ZNF518A, Zinc finger protein 518A in Homo sapiens

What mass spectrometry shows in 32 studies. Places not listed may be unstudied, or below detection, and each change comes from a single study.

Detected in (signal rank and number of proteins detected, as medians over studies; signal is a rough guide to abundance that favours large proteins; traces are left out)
  decidua	no. 520 of 1900 (1 study)
  chorionic villi	no. 890 of 1500 (1 study)
  MCF7 cells	no. 3900 of 8000 (3 studies, 530 to 4100)
  Jurkat cells	no. 4500 of 7700 (1 study)
  D283 Med cells	no. 5200 of 9600 (1 study)
  22Rv1 cells	no. 4600 of 7300 (1 study)
  HepG2 cells	no. 4800 of 7800 (1 study)
  KBM-7 cells	no. 5000 of 7500 (1 study)
  embryoid bodies	no. 6000 of 9500 (1 study)
  RC-K8 cells	no. 5400 of 7800 (1 study)
  trophectoderm-like cells	no. 6000 of 8600 (1 study)
  induced pluripotent stem cells	no. 6300 of 9600 (2 studies, 6200 to 6400)
  iPSC-derived cardiomyocytes	no. 7500 of 11000 (1 study)

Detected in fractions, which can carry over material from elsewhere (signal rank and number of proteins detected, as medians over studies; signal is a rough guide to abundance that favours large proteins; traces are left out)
  Huh7 cells, nucleus	no. 1100 of 4200 (1 study)

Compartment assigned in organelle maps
  nucleus	NCI-H1568 cells, NCI-H2009 cells, NCI-H727 cells, HEK293 cells

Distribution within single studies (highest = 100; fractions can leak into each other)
  REH cells 100, COG-LL-402h cells 85, RPMI-8402 cells 79, NALM-6 cells 78, down to 697 cells 19

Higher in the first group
  embryoid bodies differentiated from human HS980 embryonic stem cells vs human HS980 embryonic stem cells | embryoid body differentiation vs undifferentiated stem cells | 1.4× (n=3)

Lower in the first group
  human A549 cells | influenza A virus infection (18 h) vs mock | 1.6× (n=3)
  cultured human cells | covalent PIN1 inhibitor CL41 vs DMSO | 1.7× (n=2)
  cultured human cells | covalent PIN1 inhibitor CL71 vs DMSO | 1.3× (n=2)
  FACS-sorted erythroid cells from in vitro differentiation of human CD34+ hematopoietic stem and progenitor cells | orthochromatic stage vs polychromatophilic stage | quantified only in Poly (n=4)
  human iPSC-derived endothelial cells vs human induced pluripotent stem cells | iPSC-derived endothelial cells (day 21) vs undifferentiated iPSCs | quantified only in iPSC (n=3)
  human MCF7 breast cancer cells | tamoxifen-resistant (TAMR) vs parental, both serum-starved and unstimulated | quantified only in parental 0 min (n=3)

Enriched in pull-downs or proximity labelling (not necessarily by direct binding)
  anti-EZH2 pull-downs from human DIPG007 diffuse midline glioma cells vs anti-IgG control pull-downs from human DIPG007 diffuse midline glioma cells | EZH2 pull-down vs IgG control | quantified only in EZH2 IP (n=3)
  streptavidin pull-downs of BioID-labelled proteins from human Flp-In T-REx 293 cells | PIH1D1 BioID vs EGFP BioID, with FBS | quantified only in PIH1D1 FBS (n=3)
  streptavidin pull-downs of BioID-labelled proteins from human Flp-In T-REx 293 cells | PIH1D1 BioID vs EGFP BioID, starvation | quantified only in PIH1D1 starved (n=3)
  streptavidin pull-downs of biotinylated proteins from human HEK293T cells expressing miniTurbo fusions | MAFG miniTurbo pull-down (DMSO) vs NLS-miniTurbo control | quantified only in MAFG DMSO (n=2)
  human NCI-H69 small cell lung cancer cells | EZH2 ProtA-TurboID vs IgG control, after DMSO | 23× (n=3)
  streptavidin pull-downs of biotinylated proteins from human RKO cells expressing TurboID-TRIM52 vs streptavidin pull-downs of biotinylated proteins from human RKO cells expressing TurboID-EGFP | TurboID-TRIM52 pull-down vs TurboID-EGFP pull-down, both untreated | quantified only in TRIM52 untreated (n=3)
  streptavidin pull-downs of biotinylated proteins from human RKO cells expressing TurboID-TRIM52 vs streptavidin pull-downs of biotinylated proteins from human RKO cells expressing TurboID-EGFP | TurboID-TRIM52 pull-down vs TurboID-EGFP pull-down, both with epoxomicin | 3.8× (n=3)
  immunoprecipitates from human U2OS cells | anti-SUMO2/3 IP vs control IgG IP, in wild-type cells | quantified only in WT SUMO2/3 IP (n=3)
  immunoprecipitates from human U2OS cells | anti-SUMO2/3 IP vs control IgG IP, in SENP3 knockout cells | quantified only in KO SUMO2/3 IP (n=3)
  RIME chromatin pull-downs from human VCaP cells | SUMO2/3 pull-down vs IgG control pull-down, vehicle-treated | quantified only in SUMO DMSO vehicle (n=3)

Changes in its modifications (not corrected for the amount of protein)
  S388 phosphorylation (Q6AHZ1): human BL-2 Burkitt lymphoma cells | 30 min anti-IgM stimulation vs unstimulated, both with DMSO solvent | 1.4× lower (n=2)
  S655 phosphorylation (Q6AHZ1): human DLD-1 cells | 10% serum (10 min) vs untreated | 1.6× higher (n=4)
  S655 phosphorylation (Q6AHZ1): human PANC-1 pancreatic carcinoma cells | vvDD-IL2 vaccinia virus infection vs mock | 1.3× lower (n=4)
  S758 phosphorylation (Q6AHZ1): human DLD-1 cells | 10% serum (10 min) vs untreated | 4.3× higher (n=4)